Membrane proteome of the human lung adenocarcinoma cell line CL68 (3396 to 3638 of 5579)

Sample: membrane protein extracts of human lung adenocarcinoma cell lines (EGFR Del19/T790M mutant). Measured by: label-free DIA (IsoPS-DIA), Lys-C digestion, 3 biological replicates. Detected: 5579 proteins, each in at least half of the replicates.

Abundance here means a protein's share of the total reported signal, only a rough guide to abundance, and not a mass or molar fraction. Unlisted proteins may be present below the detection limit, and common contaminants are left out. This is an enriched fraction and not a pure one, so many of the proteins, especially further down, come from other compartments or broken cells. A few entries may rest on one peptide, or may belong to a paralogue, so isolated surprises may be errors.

3396. TNIP1 — 15 ppm
3397. CYSRT1 — 15 ppm
3398. ABCA7 — 15 ppm
3399. ABCA5 — 15 ppm
3400. SBF1 — 15 ppm
3401. EXOSC5 — 15 ppm
3402. SPRYD4 — 15 ppm
3403. WARS2 — 15 ppm
3404. TUBGCP2 — 15 ppm
3405. VPS16 — 15 ppm
3406. FLRT3 — 15 ppm
3407. QRICH1 — 15 ppm
3408. VSNL1 — 15 ppm
3409. CDK17 — 15 ppm
3410. ANP32A — 15 ppm
3411. HPRT1 — 15 ppm
3412. TMEM38B — 15 ppm
3413. LACTB2 — 15 ppm
3414. RCC2 — 15 ppm
3415. DDX41 — 15 ppm
3416. SMS — 15 ppm
3417. CMIP — 15 ppm
3418. RNF121 — 15 ppm
3419. INTS4 — 15 ppm
3420. DNTTIP1 — 15 ppm
3421. YBEY — 15 ppm
3422. FKBP2 — 15 ppm
3423. INTS7 — 15 ppm
3424. BLTP1 — 15 ppm
3425. GLOD4 — 15 ppm
3426. NUP188 — 15 ppm
3427. MED20 — 15 ppm
3428. RUFY2 — 15 ppm
3429. POFUT1 — 15 ppm
3430. WDR36 — 15 ppm
3431. GALC — 15 ppm
3432. CCNB2 — 15 ppm
3433. ZDHHC14 — 15 ppm
3434. GAK — 15 ppm
3435. CHMP2A — 15 ppm
3436. RBM26 — 15 ppm
3437. GFUS — 14 ppm
3438. MACROD1 — 14 ppm
3439. VPS36 — 14 ppm
3440. C6orf132 — 14 ppm
3441. SEC23B — 14 ppm
3442. MAK16 — 14 ppm
3443. DNAJB2 — 14 ppm
3444. PRPF38B — 14 ppm
3445. EPHB6 — 14 ppm
3446. TBC1D10A — 14 ppm
3447. UFM1 — 14 ppm
3448. ATAD2 — 14 ppm
3449. FAM114A2 — 14 ppm
3450. SMARCA1 — 14 ppm
3451. WNK1 — 14 ppm
3452. PSPC1 — 14 ppm
3453. CTSS — 14 ppm
3454. TMEM185B — 14 ppm
3455. LRP8 — 14 ppm
3456. HGS — 14 ppm
3457. PSMB8 — 14 ppm
3458. FSTL1 — 14 ppm
3459. NOP9 — 14 ppm
3460. WARS1 — 14 ppm
3461. PARVA — 14 ppm
3462. GTF3C5 — 14 ppm
3463. ELAC2 — 14 ppm
3464. TIMM13 — 14 ppm
3465. PDXDC1 — 14 ppm
3466. DYNC1LI2 — 14 ppm
3467. SMAD3 — 14 ppm
3468. THBD — 14 ppm
3469. KEAP1 — 14 ppm
3470. XRN2 — 14 ppm
3471. GALE — 14 ppm
3472. COPG2 — 14 ppm
3473. NUMB — 14 ppm
3474. ANXA6 — 14 ppm
3475. RMC1 — 14 ppm
3476. TLE3 — 14 ppm
3477. UBE2M — 14 ppm
3478. TNFRSF10D — 14 ppm
3479. HYCC1 — 14 ppm
3480. FURIN — 14 ppm
3481. SBDS — 14 ppm
3482. GLB1 — 14 ppm
3483. NCOA5 — 14 ppm
3484. USP39 — 14 ppm
3485. CTPS1 — 14 ppm
3486. B3GNT5 — 14 ppm
3487. MELTF — 14 ppm
3488. PCID2 — 14 ppm
3489. EPB41 — 14 ppm
3490. PSEN2 — 14 ppm
3491. PTP4A3 — 14 ppm
3492. MAPK8 — 14 ppm
3493. PAK2 — 14 ppm
3494. MON2 — 14 ppm
3495. P3H4 — 14 ppm
3496. TPX2 — 14 ppm
3497. DTNB — 14 ppm
3498. TBPL1 — 14 ppm
3499. PARS2 — 14 ppm
3500. TC2N — 14 ppm
3501. DHX32 — 14 ppm
3502. ATR — 14 ppm
3503. TMEM138 — 14 ppm
3504. KANK2 — 14 ppm
3505. SLC39A11 — 14 ppm
3506. NUP160 — 14 ppm
3507. SYTL3 — 14 ppm
3508. STAMBP — 14 ppm
3509. XYLT2 — 14 ppm
3510. AIMP1 — 14 ppm
3511. CBX3 — 14 ppm
3512. AIDA — 14 ppm
3513. RPF2 — 14 ppm
3514. XRCC1 — 14 ppm
3515. LRIG2 — 14 ppm
3516. ANGPTL2 — 14 ppm
3517. NDRG1 — 14 ppm
3518. GPR143 — 14 ppm
3519. MARVELD3 — 14 ppm
3520. SIK3 — 14 ppm
3521. KIF13B — 14 ppm
3522. CEP250 — 14 ppm
3523. SNX1 — 14 ppm
3524. RTN2 — 14 ppm
3525. PLA2G4A — 14 ppm
3526. MRPL17 — 14 ppm
3527. TRIM47 — 14 ppm
3528. PPP6R3 — 14 ppm
3529. CAMP — 14 ppm
3530. CDK9 — 14 ppm
3531. KLC2 — 14 ppm
3532. MED15 — 14 ppm
3533. PSMD8 — 14 ppm
3534. CADPS2 — 14 ppm
3535. ACOX3 — 14 ppm
3536. CYP1B1 — 13 ppm
3537. MRTO4 — 13 ppm
3538. OSBPL10 — 13 ppm
3539. UBQLN4 — 13 ppm
3540. TPR — 13 ppm
3541. PCYT1A — 13 ppm
3542. RPL37 — 13 ppm
3543. PRMT5 — 13 ppm
3544. ACE — 13 ppm
3545. CDIPT — 13 ppm
3546. B4GALT5 — 13 ppm
3547. NOL4 — 13 ppm
3548. PIK3C3 — 13 ppm
3549. LGMN — 13 ppm
3550. GULP1 — 13 ppm
3551. DVL3 — 13 ppm
3552. ZNRF3 — 13 ppm
3553. SYNE1 — 13 ppm
3554. TWF1 — 13 ppm
3555. GCLM — 13 ppm
3556. MSI2 — 13 ppm
3557. CUL5 — 13 ppm
3558. TRIM8 — 13 ppm
3559. HDHD5 — 13 ppm
3560. CTNNAL1 — 13 ppm
3561. NDUFS8 — 13 ppm
3562. SDSL — 13 ppm
3563. RBM34 — 13 ppm
3564. GCC1 — 13 ppm
3565. MESD — 13 ppm
3566. SPATS2L — 13 ppm
3567. ACIN1 — 13 ppm
3568. VPS25 — 13 ppm
3569. KLB — 13 ppm
3570. CCDC15 — 13 ppm
3571. SH3PXD2B — 13 ppm
3572. CAD — 13 ppm
3573. BMS1 — 13 ppm
3574. SLC35C1 — 13 ppm
3575. HEBP1 — 13 ppm
3576. PLEK2 — 13 ppm
3577. EPN2 — 13 ppm
3578. POP1 — 13 ppm
3579. ZFR — 13 ppm
3580. LMO7 — 13 ppm
3581. SEC24D — 13 ppm
3582. COQ3 — 13 ppm
3583. LAS1L — 13 ppm
3584. SORBS2 — 13 ppm
3585. MSRB2 — 13 ppm
3586. SARS1 — 13 ppm
3587. SNN — 13 ppm
3588. SLX9 — 13 ppm
3589. GALNT16 — 13 ppm
3590. STXBP1 — 13 ppm
3591. RAB39A — 13 ppm
3592. RPS6KA4 — 13 ppm
3593. PARD3 — 13 ppm
3594. CRTAP — 13 ppm
3595. SLC16A1 — 13 ppm
3596. EDEM3 — 13 ppm
3597. TP53RK — 13 ppm
3598. SREK1 — 13 ppm
3599. STK39 — 13 ppm
3600. RSPRY1 — 13 ppm
3601. UACA — 13 ppm
3602. S1PR2 — 13 ppm
3603. KPNA3 — 13 ppm
3604. TMED3 — 13 ppm
3605. BCCIP — 13 ppm
3606. LYAR — 13 ppm
3607. IL7R — 13 ppm
3608. ENTPD4 — 13 ppm
3609. GPX7 — 13 ppm
3610. PKN2 — 13 ppm
3611. GCC2 — 13 ppm
3612. RNPEP — 13 ppm
3613. GLE1 — 13 ppm
3614. AHCYL1 — 13 ppm
3615. SLC16A5 — 13 ppm
3616. GABRA5 — 13 ppm
3617. MED23 — 13 ppm
3618. GNL3L — 13 ppm
3619. TMEM248 — 13 ppm
3620. STK11IP — 13 ppm
3621. SCAF4 — 13 ppm
3622. DPY30 — 13 ppm
3623. LRP6 — 13 ppm
3624. SMIM26 — 13 ppm
3625. TRMT11 — 13 ppm
3626. POMT1 — 13 ppm
3627. HMOX1 — 13 ppm
3628. CYP1A1 — 13 ppm
3629. TTC17 — 13 ppm
3630. SMPDL3A — 13 ppm
3631. CCDC186 — 13 ppm
3632. ANKRD46 — 13 ppm
3633. TACO1 — 13 ppm
3634. DDX52 — 13 ppm
3635. AK2 — 13 ppm
3636. NUDC — 13 ppm
3637. MRS2 — 13 ppm
3638. IMP4 — 13 ppm